**Wdfy2 – WD repeat and FYVE domain-containing protein 2, Mus musculus [Q8BUB4]**

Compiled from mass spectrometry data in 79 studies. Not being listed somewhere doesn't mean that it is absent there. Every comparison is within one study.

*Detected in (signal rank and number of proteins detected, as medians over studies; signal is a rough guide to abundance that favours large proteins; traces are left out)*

  bone marrow-derived macrophages  #2000 of 6200 (8 studies, middle half 1900 to 2400)
  splenic red pulp macrophages  #2400 of 6400 (1 study)
  Hoxb8-derived macrophages  #2100 of 5100 (2 studies, 1700 to 2500)
  immortalized macrophages  #2100 of 4900 (1 study)
  preosteoclasts  #2200 of 5600 (1 study)
  Hoxb8 progenitor cells  #2300 of 4800 (1 study)
  BV-2 cells  #3000 of 8100 (1 study)
  hematopoietic progenitor cells  #2800 of 6600 (1 study)
  podocytes  #3000 of 7400 (1 study)
  spinal cord macrophages  #3200 of 8400 (1 study)
  J774A.1 cells  #2800 of 5900 (1 study)
  immortalized bone marrow-derived macrophages  #2500 of 4800 (2 studies, 2200 to 2900)
  microglia  #3100 of 7000 (5 studies, 2600 to 3700)
  primary neurons  #3600 of 9200 (1 study)
  γδT17 cells  #3000 of 6100 (1 study)
  liver sinusoidal endothelial cells  #3200 of 6500 (1 study)
  sciatic nerve  #3400 of 7000 (3 studies, 3200 to 3400)
  testis  #3900 of 9600 (2 studies, 1900 to 6000)
  bone marrow inflammatory monocytes  #3300 of 6700 (1 study)
  IMG microglial cells  #3800 of 7700 (2 studies, 3200 to 4300)
  spinal cord stem cell cultures  #4000 of 7700 (1 study)
  dorsal root ganglion  #4300 of 8800 (2 studies, 3800 to 4800)
  subcutaneous adipose tissue  #3700 of 6200 (2 studies, 2500 to 4800)
  peritoneal macrophages  #3900 of 6800 (1 study)
  macrophages  #3600 of 5500 (2 studies, 3600 to 3700)
  RAW264.7 cells  #3600 of 5300 (3 studies, 3200 to 3900)
  skin fibroblasts  #3700 of 5400 (1 study)
  mini-oocytes  #4000 of 6000 (1 study)
  fibroblasts  #4700 of 7900 (1 study)
  cultured microglia  #4400 of 7000 (1 study)
  visceral adipose tissue  #4900 of 8700 (1 study)
  MutuDC cells  #4300 of 6400 (1 study)
  embryonic fibroblasts  #4900 of 8500 (4 studies, 1600 to 5400)
  gonadal adipose tissue  #4300 of 6400 (1 study)
  subcutaneous white adipose tissue  #4600 of 7100 (2 studies, 3700 to 5400)
  liver  #5100 of 8600 (5 studies, 4100 to 5900)
  thoracic aorta  #5000 of 7900 (1 study)
  adipose tissue  #4500 of 6500 (1 study)
  brown adipose tissue  #5100 of 7900 (1 study)
  blood progenitor cells  #5200 of 8300 (1 study)
  kidney  #5400 of 8700 (2 studies, 4700 to 6100)
  anterior presomitic mesoderm  #5200 of 7800 (1 study)
  lung  #5300 of 8200 (2 studies, 4600 to 6000)
  brain  #5800 of 9400 (3 studies, 2200 to 6100)
  thymus  #5400 of 8000 (1 study)
  MIN6 cells  #5600 of 8300 (1 study)
  pancreas  #5500 of 7900 (1 study)
  spleen  #5700 of 8500 (4 studies, 4200 to 6000)
  glomeruli  #6300 of 9700 (1 study)

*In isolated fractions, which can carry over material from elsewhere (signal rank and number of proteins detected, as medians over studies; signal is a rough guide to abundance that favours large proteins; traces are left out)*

  bone marrow, cytoplasm  #2300 of 8000 (1 study)

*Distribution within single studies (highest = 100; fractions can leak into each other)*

  BV-2 cells 100, microglia 77, cultured microglia 34
  sciatic nerve 100, dorsal root ganglion 59, dorsal spinal cord 52, paw skin 49

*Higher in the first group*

  primary B cells from mouse lymph nodes, activated in culture | LPS + IL-4 stimulation vs naive | 7.8-fold (n=3)
  CD19+ B cells sorted from lymph nodes of adult C57BL/6 mice | LPS and IL-4 (24 h) vs naive | 2.7-fold (n=3)
  B cells purified from lymph nodes of adult C57BL/6 mice | anti-CD40 + IL-4 (40 h) vs naive | 2.4-fold (n=3)
  membrane fraction of bone marrow cells from INR leukemic mice co-cultured with bone marrow endothelial cells | Compound 27 Elovl1 inhibitor (7 days) vs vehicle | 1.6-fold (n=3)
  decellularized extracellular matrix of colon from mice | DSS colitis day 10 vs healthy | 1.8-fold (n=5)
  mouse EPP2 pancreatic cancer cells with doxycycline-induced Cas9 | Elp3 knockout vs control, both with 50 nM rapamycin | 1.7-fold (n=5)
  mouse EPP2 pancreatic cancer cells with doxycycline-induced Cas9 | 50 nM rapamycin (40 h) vs DMSO in Elp3 knockout cells | 1.6-fold (n=5)
  immortalized adult-derived mouse microglial (IMG) cells | interleukin-4 (24 h) vs untreated, in wild type cells | 2.1-fold (n=3)
  immortalized adult-derived mouse microglial (IMG) cells | interleukin-4 (24 h) vs untreated, in Kdm5b knockout cells | 2.2-fold (n=3)
  Lin-negative leukemia stem cells sorted from spleens of leukemic mice | Slc6a6 (TauT) knockout vs wild type | 2.1-fold (n=5)
  mouse RAW264.7 macrophage cell line | IL-4 (48 h) vs untreated | 2.6-fold (n=3, technical repeats)
  phagosomes isolated from RAW264.7 mouse macrophages | IFN-γ activation vs resting | 1.8-fold (n=3)
  right ventricle of mice | Pkp2 conditional knockout vs control | 1.5-fold (n=5)
  back skin of adult mice | imiquimod with vehicle gel vs vehicle gel only | 1.6-fold (n=6)

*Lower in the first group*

  primary B cells from mouse lymph nodes | activated vs naive | 3.6-fold (n=3)
  B cells purified from lymph nodes of adult C57BL/6 mice | anti-CD40 (40 h) vs naive | 2.5-fold (n=3)
  B cells purified from lymph nodes of adult C57BL/6 mice | anti-IgM (40 h) vs naive | quantified only in naive (n=3)
  B cells purified from lymph nodes of adult C57BL/6 mice | anti-IgM + anti-CD40 + IL-4 (40 h) vs naive | 5.7-fold (n=3)
  B cells purified from lymph nodes of adult C57BL/6 mice | anti-IgM + IL-4 (40 h) vs naive | 2.2-fold (n=3)
  immortalized bone-marrow-derived macrophages from mice | transfected Kdo2-lipid A (1 ng/mL, 24 h) vs untreated | 6.2-fold (n=3)
  immortalized bone-marrow-derived macrophages from mice | Pam3CSK4 priming then transfected lipid IVa vs untreated | 1.7-fold (n=3)
  CD11b-positive microglia isolated from cerebrum of mice | APP NL-G-F knock-in vs wild type, 6 months old | 1.7-fold (n=3)
  CD11b-positive microglia isolated from cerebrum of mice | APP NL-G-F knock-in vs wild type, 12 months old | 2.5-fold (n=3)